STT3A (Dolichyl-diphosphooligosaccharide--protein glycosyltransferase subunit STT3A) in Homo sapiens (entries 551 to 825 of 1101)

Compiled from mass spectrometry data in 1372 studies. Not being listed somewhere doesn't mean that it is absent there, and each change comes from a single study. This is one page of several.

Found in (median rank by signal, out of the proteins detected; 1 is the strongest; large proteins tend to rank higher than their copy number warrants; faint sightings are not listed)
- OMM2.5 cells  no. 1000 of 3400 (1 study)
- duodenum  no. 650 of 1300 (2 studies, 610 to 680)
- acute myeloid leukemia cells  no. 1200 of 4300 (1 study)
- blood platelets  no. 910 of 2600 (4 studies, 770 to 1300)
- KMS-34 cells  no. 1200 of 4700 (1 study)
- epidermis  no. 820 of 2100 (4 studies, 610 to 1000)
- stem cell-derived cerebral organoids  no. 1300 of 5600 (1 study)
- HD-MB03 cells  no. 1200 of 4300 (2 studies, 1000 to 1400)
- 1321N1 cells  no. 1900 of 11000 (1 study)
- LM3 cells  no. 1300 of 5300 (1 study)
- Huh7 cells (Homo sapiens with Zika virus)  no. 770 of 1800 (1 study)
- HCC1937 cells  no. 1200 of 4100 (1 study)
- pancreatic cancer cells  no. 1400 of 6300 (3 studies, 850 to 1900)
- H460 cells  no. 1300 of 4800 (2 studies, 880 to 1700)
- KBM-7 cells  no. 1600 of 7500 (1 study)
- colon mucosa  no. 1100 of 3700 (4 studies, 580 to 1700)
- stem cell-derived cardiomyocyte aggregates  no. 1200 of 4000 (1 study)
- trophoblast stem cells  no. 1200 of 4400 (1 study)
- aortic smooth muscle cells  no. 1300 of 5300 (1 study)
- dermis  no. 930 of 2500 (2 studies, 580 to 1300)
- MDA-MB-415 cells  no. 1200 of 4000 (1 study)
- SNU-387 cells  no. 1500 of 6300 (2 studies, 1200 to 1800)
- THP-1 cells (Homo sapiens with Semliki Forest virus)  no. 1300 of 4900 (1 study)
- paraganglioma  no. 1100 of 3500 (1 study)
- SK-N-BE(2)-C cells  no. 1300 of 4700 (1 study)
- adipocytes  no. 1100 of 3700 (2 studies, 1100 to 1200)
- mature monocyte-derived dendritic cells (Homo sapiens with human herpesvirus 1)  no. 1100 of 3800 (1 study)
- H4 neuroglioma cells  no. 1100 of 3500 (1 study)
- internal thoracic artery endothelial cells  no. 1000 of 3000 (1 study)
- CFPAC-1 cells  no. 880 of 2200 (2 studies, 830 to 930)
- brown adipocytes  no. 1000 of 3100 (1 study)
- breast  no. 960 of 2600 (5 studies, 660 to 1100)
- tumor-associated macrophages  no. 1300 of 4700 (2 studies, 540 to 2000)
- PeTa cells  no. 1100 of 3700 (1 study)
- 143B cells  no. 1300 of 4500 (1 study)
- MOLT-4 cells  no. 1400 of 5600 (2 studies, 1200 to 1700)
- HBEC3-KT cells  no. 1300 of 4600 (1 study)
- DKFZ-BT40 cells  no. 1400 of 5600 (1 study)
- lymphoblastoid cells  no. 1100 of 3600 (2 studies, 1000 to 1300)
- epithelial cells  no. 1000 of 2900 (1 study)
- MDA-MB-231-LM2 cells  no. 1400 of 5600 (1 study)
- lung adenocarcinoma cells  no. 1600 of 7100 (2 studies, 510 to 2700)
- AsPC-1 cells  no. 1200 of 4000 (3 studies, 570 to 2100)
- Huh7 cells (Homo sapiens with Poliovirus)  no. 810 of 1800 (1 study)
- thrombus  no. 810 of 1800 (2 studies, 700 to 920)
- monocyte-derived mature dendritic cells  no. 1200 of 3900 (1 study)
- kidney organoids  no. 1200 of 3800 (2 studies, 850 to 1600)
- appendix  no. 880 of 2000 (1 study)
- HLE-B3 cells  no. 1300 of 4600 (1 study)
- CD4+CCR6+ T cells  no. 1400 of 5000 (1 study)
- adipose-derived stem cells  no. 1100 of 3100 (1 study)
- platelets  no. 1200 of 3500 (5 studies, 730 to 1800)
- QH cells  no. 1200 of 3500 (1 study)
- JJN-3 cells  no. 1800 of 8400 (1 study)
- monocyte-derived mature dendritic cells (Homo sapiens with Human alphaherpesvirus 1)  no. 1200 of 3900 (1 study)
- cortical plate  no. 1000 of 2600 (1 study)
- skeletal muscle myotubes  no. 1200 of 3400 (2 studies, 1100 to 1200)
- HepaRG cells  no. 930 of 2200 (3 studies, 930 to 1300)
- HaCaT cells  no. 1200 of 3900 (7 studies, 550 to 2700)
- heart  no. 1300 of 4300 (2 studies, 1200 to 1400)
- giant cell tumor of bone cells  no. 1700 of 7000 (1 study)
- intrahepatic cholangiocarcinoma cell lines  no. 1000 of 2700 (1 study)
- LNCaP-abl cells  no. 860 of 1900 (1 study)
- renal proximal tubular epithelial cells (Homo sapiens with BK polyomavirus)  no. 1700 of 7500 (1 study)
- gingival epithelial cells  no. 670 of 1100 (1 study)
- monocyte-derived mature dendritic cells (Homo sapiens with Human alphaherpesvirus 2)  no. 1200 of 3900 (1 study)
- SW1710 cells  no. 1000 of 2500 (1 study)
- lung airway cells  no. 780 of 1500 (1 study)
- renal proximal tubular epithelial cells  no. 1800 of 7500 (1 study)
- colon submucosa/wall  no. 1100 of 3000 (1 study)
- coronary artery endothelial cells  no. 1100 of 3100 (3 studies, 730 to 1400)
- oocytes  no. 890 of 1900 (1 study)
- RS4;11 cells  no. 1600 of 5800 (1 study)
- cortical neurons  no. 950 of 2200 (1 study)
- tonsil  no. 1200 of 3600 (2 studies, 1000 to 1400)
- iPS cells  no. 1300 of 3800 (4 studies, 930 to 1300)
- iPSC-derived cortical neurons  no. 1500 of 5500 (2 studies, 1400 to 1600)
- PL45 cells  no. 1000 of 2500 (1 study)
- Burkitt lymphoma tumor  no. 1400 of 4900 (1 study)
- HPB-ALL cells  no. 1200 of 3200 (1 study)
- H1688 cells  no. 960 of 2200 (1 study)
- glomerulus  no. 1100 of 2900 (2 studies, 1000 to 1200)
- blood neutrophils  no. 1300 of 3900 (8 studies, middle half 1000 to 1400)
- cultured breast cell line  no. 1700 of 6900 (1 study)
- VM-Cub-1 cells  no. 1000 of 2400 (1 study)
- embryoid bodies  no. 1800 of 7200 (1 study)
- bone marrow mesenchymal progenitor cells  no. 1200 of 3500 (1 study)
- HMEC-1 cells  no. 1200 of 3300 (1 study)
- esophageal epithelium  no. 1000 of 2500 (1 study)
- A1847 cells  no. 1400 of 4400 (1 study)
- BT12 cells  no. 1000 of 2400 (1 study)
- mature monocyte-derived dendritic cells (Homo sapiens with human herpesvirus 2)  no. 1300 of 3800 (1 study)
- KARPAS-45 cells  no. 1200 of 3400 (1 study)
- 1411H cells  no. 970 of 2100 (1 study)
- pancreatic stellate cells  no. 1400 of 4200 (1 study)
- RPTEC/TERT1 cells  no. 1200 of 3300 (2 studies, 1100 to 1400)
- neutrophils  no. 1200 of 3100 (4 studies, 770 to 2100)
- ChiPS4 cells  no. 1300 of 3900 (1 study)
- choroid plexus organoids  no. 1700 of 6300 (1 study)
- fibroblasts (Homo sapiens with human cytomegalovirus)  no. 1800 of 6600 (1 study)
- P12-ICHIKAWA cells  no. 1300 of 3300 (1 study)
- RPE1 cells  no. 1500 of 4600 (3 studies, 1300 to 1900)
- UPMD2 cells  no. 1200 of 3200 (1 study)
- prostate tumor xenograft  no. 850 of 1500 (1 study)
- blood  no. 1300 of 3400 (1 study)
- MEL202 R625G-DEG cells  no. 2000 of 7900 (1 study)
- lymphoma cell lines  no. 2100 of 9100 (1 study)
- entorhinal cortex  no. 1500 of 4800 (1 study)
- cultured adipocytes  no. 1700 of 6000 (1 study)
- SiHa cells (Homo sapiens with Human papillomavirus type 16)  no. 1400 of 3900 (1 study)
- Capan-2 cells  no. 1100 of 2400 (3 studies, 390 to 1200)
- H226 cells  no. 1300 of 3100 (1 study)
- left ventricle myocardium  no. 1200 of 2700 (1 study)
- CCRF-CEM cells  no. 1400 of 3600 (1 study)
- WPMY-1 cells  no. 1200 of 3100 (1 study)
- SK-N-SH cells (Homo sapiens with Japanese encephalitis virus)  no. 1300 of 3200 (1 study)
- interventricular septum  no. 1700 of 5400 (1 study)
- mitral valve  no. 1200 of 3000 (1 study)
- Caki-1 cells  no. 1200 of 2800 (2 studies, 1100 to 1300)
- SK-N-SH cells (Homo sapiens with West Nile virus)  no. 1300 of 3200 (1 study)
- SQ20B cells  no. 1300 of 3200 (1 study)
- TEX cells  no. 1900 of 6800 (1 study)
- HaCaT cells (Homo sapiens with Human alphaherpesvirus 1)  no. 1700 of 5800 (1 study)
- BT40 cells  no. 1600 of 4600 (1 study)
- iPSC-derived macrophages  no. 1600 of 4500 (4 studies, 690 to 3700)
- uterine fluid  no. 1200 of 2400 (1 study)
- Hs 766T cells  no. 1200 of 2700 (1 study)
- naive B cells  no. 1400 of 3300 (2 studies, 1100 to 1600)
- MCF7-TR cells  no. 1300 of 3100 (1 study)
- SK-N-SH cells (Homo sapiens with Severe acute respiratory syndrome coronavirus 2)  no. 1600 of 4600 (1 study)
- A549 cells (Homo sapiens with Influenza B virus)  no. 1700 of 5300 (1 study)
- NCI-H838 cells  no. 1300 of 3100 (1 study)
- MOLT-16 cells  no. 1400 of 3400 (1 study)
- colorectal tumor  no. 1500 of 4000 (5 studies, 640 to 2000)
- placenta  no. 940 of 1500 (2 studies, 770 to 1100)
- frontal lobe  no. 1300 of 3000 (1 study)
- RD cells (Homo sapiens with Enterovirus A71)  no. 1200 of 2600 (1 study)
- SUIT-2 cells  no. 1200 of 2300 (2 studies, 1100 to 1300)
- kidney tubulointerstitium  no. 2100 of 6800 (1 study)
- small airway  no. 1300 of 2600 (1 study)
- HSB-2 cells  no. 1400 of 3300 (1 study)
- myocardium  no. 1300 of 2800 (1 study)
- Expi293F cells  no. 1500 of 3400 (1 study)
- epithelium overlying fibroblastic foci  no. 1300 of 2500 (1 study)
- cardiac organoids  no. 1800 of 5200 (2 studies, 1600 to 2000)
- infrarenal aorta  no. 1200 of 2300 (1 study)
- SUP-T1 cells  no. 1300 of 2700 (2 studies)
- BJ fibroblasts  no. 1200 of 2500 (1 study)
- myospheres  no. 1200 of 2500 (1 study)
- retina  no. 1600 of 4100 (2 studies, 1200 to 2000)
- ALL-SIL cells  no. 1500 of 3300 (1 study)
- iris  no. 1300 of 2800 (1 study)
- mural thrombus  no. 1100 of 1700 (1 study)
- SK-N-SH cells  no. 1500 of 3300 (1 study)
- air-liquid interface bronchial epithelial cultures (Homo sapiens with Rhinovirus C)  no. 1100 of 1900 (1 study)
- dental pulp stem cells  no. 1700 of 4400 (1 study)
- SW480 and SW620 cells  no. 1600 of 3700 (1 study)
- SK-MEL-239 cells  no. 1800 of 4700 (1 study)
- LM2 cells  no. 2200 of 7400 (1 study)
- patient-derived glioblastoma cells  no. 1700 of 4100 (1 study)
- skeletal muscle  no. 1400 of 3000 (5 studies, 1200 to 2100)
- HEK293T cells (Homo sapiens with Severe acute respiratory syndrome coronavirus 2)  no. 1900 of 5200 (1 study)
- prefrontal cortex  no. 2400 of 8500 (1 study)
- Caki-2 cells  no. 1500 of 3300 (1 study)
- brain organoids (Homo sapiens with Oropouche virus)  no. 1900 of 5200 (1 study)
- A-498 cells  no. 1900 of 5300 (2 studies, 1600 to 2300)
- seminal vesicle  no. 1100 of 1800 (1 study)
- skin organoid epidermis  no. 2200 of 7100 (1 study)
- H1975 cells  no. 1400 of 3000 (1 study)
- A549 cells (Homo sapiens with Severe acute respiratory syndrome coronavirus 2)  no. 1600 of 3600 (3 studies, 1300 to 1800)
- NUGC cells  no. 1300 of 2200 (1 study)
- neural stem cell spheroids  no. 1400 of 2600 (1 study)
- B cells  no. 1400 of 2900 (3 studies, 1200 to 2600)
- stem cell-derived islets  no. 1800 of 4700 (1 study)
- pluripotent stem cell-derived neurons  no. 1700 of 4100 (1 study)
- ACHN cells  no. 1600 of 3400 (1 study)
- right atrial appendage  no. 1700 of 3900 (1 study)
- visceral adipose tissue  no. 1300 of 2400 (2 studies, 1200 to 1400)
- rectal cancer  no. 1700 of 4000 (1 study)
- Flp-In 293 cells  no. 2400 of 7700 (1 study)
- HCT-15 cells  no. 2100 of 5900 (2 studies, 330 to 3900)
- germinal vesicle oocytes  no. 2100 of 6000 (1 study)
- SU-DIPGXIII cells  no. 1400 of 2600 (1 study)
- teratoma  no. 1600 of 3400 (1 study)
- CD8+ T cells  no. 1400 of 2600 (3 studies, 620 to 1700)
- A549-ACE2 cells (Homo sapiens with Severe acute respiratory syndrome-related coronavirus)  no. 2100 of 5700 (1 study)
- monocyte-derived dendritic cells  no. 1300 of 2100 (1 study)
- HFFF-TERT fibroblasts (Homo sapiens with human cytomegalovirus)  no. 2100 of 5800 (1 study)
- diffuse intrinsic pontine glioma cells  no. 1400 of 2600 (1 study)
- triple-negative breast cancer cells  no. 1300 of 2300 (1 study)
- B-ALL cells  no. 1200 of 1800 (1 study)
- PEER cells  no. 1600 of 3400 (1 study)
- HPDE cells  no. 1400 of 2500 (1 study)
- 2-cell embryo  no. 2200 of 6100 (1 study)
- hematopoietic stem cells  no. 1700 of 3500 (1 study)
- H292 cells  no. 1200 of 1700 (1 study)
- muscle-tendon tissue  no. 1600 of 3000 (1 study)
- high-grade glioma  no. 1700 of 3500 (2 studies, 1200 to 2200)
- SCC61 cells  no. 1700 of 3300 (1 study)
- 92-1 cells  no. 1600 of 2900 (1 study)
- heart left ventricle  no. 2100 of 5500 (3 studies, 1900 to 2300)
- circulating osteoprogenitor cells  no. 1500 of 2900 (1 study)
- double-positive cells  no. 2200 of 5800 (1 study)
- BeWo b30 cells  no. 1900 of 4000 (1 study)
- brainstem organoids  no. 1600 of 3000 (1 study)
- CA1 region of hippocampus  no. 2200 of 5300 (1 study)
- left ventricle  no. 2200 of 5300 (4 studies, 1600 to 2700)
- CHME3 cells  no. 1900 of 3800 (1 study)
- naive pluripotent stem cells  no. 2000 of 4300 (1 study)
- blastocyst  no. 2300 of 5800 (1 study)
- olfactory bulb  no. 1800 of 3300 (1 study)
- neurons  no. 2300 of 5800 (1 study)
- subcutaneous adipose tissue  no. 2100 of 4800 (2 studies, 2100 to 2200)
- MKN cells  no. 1500 of 2200 (1 study)
- white matter  no. 2600 of 6900 (1 study)
- CD3+ T cells  no. 1700 of 3100 (1 study)
- regulatory T cells  no. 1700 of 3100 (1 study)
- gingival crevicular fluid (Homo sapiens with microbial community)  no. 1600 of 2500 (1 study)
- brain  no. 2200 of 4900 (4 studies, 1700 to 2600)
- naive T cells  no. 2300 of 5400 (1 study)
- memory T cells  no. 2400 of 5500 (1 study)
- cerebral cortex  no. 2400 of 5600 (3 studies, 1700 to 2900)
- urothelial cells  no. 2800 of 7500 (1 study)
- LOUCY cells  no. 2000 of 3600 (1 study)
- intestine  no. 1600 of 2600 (1 study)
- left atrial appendage  no. 1500 of 2200 (1 study)
- JeKo-1 cells  no. 2400 of 5500 (1 study)
- ACH-3P cells  no. 1700 of 2600 (1 study)
- temporal cortex  no. 2300 of 4800 (2 studies, 2200 to 2300)
- hippocampus  no. 2400 of 5300 (1 study)
- imBMEP-A cells  no. 2000 of 3500 (1 study)
- perirhinal cortex  no. 2300 of 4900 (1 study)
- activated CD4+ T cells  no. 2000 of 3400 (1 study)
- urothelial cells (Homo sapiens with BK polyomavirus)  no. 2900 of 7500 (1 study)
- conventional CD4+ T cells  no. 1900 of 3000 (1 study)
- substantia nigra  no. 2400 of 5000 (2 studies, 2200 to 2700)
- low-grade serous ovarian carcinoma cell lines  no. 2600 of 5500 (1 study)
- right ventricle myocardium  no. 1800 of 2600 (1 study)
- OCI cells  no. 1800 of 2600 (1 study)
- RC-K8 cells  no. 3100 of 7800 (1 study)
- epidermis of skin equivalent  no. 2100 of 3700 (1 study)
- cartilage chondrocytes  no. 2000 of 3100 (1 study)
- kidney tubules  no. 2500 of 5000 (1 study)
- stratum corneum  no. 2200 of 3500 (1 study)
- Patu-T cells  no. 1900 of 2800 (1 study)
- brainstem  no. 2300 of 4000 (1 study)
- induced regulatory T cells  no. 2200 of 3500 (1 study)
- soleus muscle  no. 2200 of 3600 (1 study)
- colon cancer cells  no. 3000 of 6100 (1 study)
- IMR-32 cells  no. 2200 of 3200 (1 study)
- cerebellum  no. 2300 of 3700 (1 study)
- frontal cortex  no. 2500 of 4100 (1 study)
- CD34+ hematopoietic stem/progenitor cells  no. 3200 of 7000 (1 study)
- luminal progenitor cells  no. 3100 of 5800 (1 study)
- skin-derived mast cells  no. 2600 of 4100 (1 study)
- SCaBER cells  no. 3000 of 5400 (1 study)
- H9 embryonic stem cells  no. 2800 of 4600 (1 study)
- AC16 cells (Homo sapiens with Severe acute respiratory syndrome coronavirus 2)  no. 2700 of 4400 (1 study)
- right atrium  no. 3700 of 5300 (1 study)
- mammary xenograft tumor (Homo sapiens with Mus musculus)  no. 5300 of 8300 (1 study)

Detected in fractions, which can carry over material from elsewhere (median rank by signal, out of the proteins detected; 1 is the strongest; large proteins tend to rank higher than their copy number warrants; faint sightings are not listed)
- HEK293T cells, REEP5-positive ER membrane vesicles  no. 45 of 3700 (1 study)
- metastatic melanoma tissue, extracellular vesicles  no. 58 of 6000 (1 study)
- HEK293T cells, SEC61b-positive ER membrane vesicles  no. 31 of 1700 (1 study)
- myeloma plasma cells, cell surface  no. 39 of 2000 (1 study)
- myeloma cell lines, cell surface  no. 28 of 850 (1 study)
- RPMI 8226 cells, cell surface  no. 64 of 2900 (2 studies, 44 to 84)
- SHEP21N cells, membranes  no. 75 of 3200 (1 study)
- Caco-2 cells, membranes  no. 69 of 2600 (1 study)
- lung adenocarcinoma cell lines, membranes  no. 67 of 2200 (1 study)
- glioblastoma cells, mitochondria-associated membranes  no. 140 of 7500 (1 study)
- HT-1197 cells, amyloid fraction  no. 80 of 1500 (1 study)
- plasma cells, cell surface  no. 130 of 3500 (1 study)
- AMO-1 cells, cell surface  no. 110 of 2600 (3 studies, 90 to 140)
- liver, microsomes  no. 150 of 3800 (1 study)
- myoblasts, membranes  no. 130 of 3000 (1 study)